Title: PIP 36:1

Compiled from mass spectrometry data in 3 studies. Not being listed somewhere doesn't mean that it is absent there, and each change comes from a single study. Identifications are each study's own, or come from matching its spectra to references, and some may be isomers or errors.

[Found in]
- A549-ACE2 cells (Homo sapiens) — 1 study
- brain (Mus musculus) — 1 study
- colon (Mus musculus) — 1 study
- kidney (Mus musculus) — 1 study
- liver (Mus musculus) — 1 study
- lung (Mus musculus) — 1 study
- small intestine (Mus musculus) — 1 study
- spleen (Mus musculus) — 1 study
- stomach (Mus musculus) — 1 study
- embryonic fibroblasts (Mus musculus) — 1 study
- cerebral cortex (Mus musculus) — 1 study

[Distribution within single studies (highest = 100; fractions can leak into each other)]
- Mus musculus: brain 100, stomach 25, kidney 14, spleen 12, down to white adipose tissue 3

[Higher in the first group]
- Mboat7 knockout vs heterozygous, at E11.5 — embryonic brain cortex of C57BL/6N mice — 4.7× (n=3)
- Mboat7 knockout vs heterozygous, at E12.5 — embryonic brain cortex of C57BL/6N mice — 5× (n=3)
- neural-specific (Sox1-Cre) Mboat7 knockout vs Sox1-Cre heterozygous, at E12.5 — embryonic brain cortex of C57BL/6N mice — 4.5× (n=4)
- Mboat7 knockout vs heterozygous, at E13.5 — embryonic brain cortex of C57BL/6N mice — 5.9× (n=6); this study has 2 more such comparisons

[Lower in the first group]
- E13.5 vs E12.5, Mboat7 heterozygous — embryonic brain cortex of C57BL/6N mice — 2× (n=3)

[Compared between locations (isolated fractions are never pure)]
- liver vs brain — Mus musculus — 20× lower (n=3)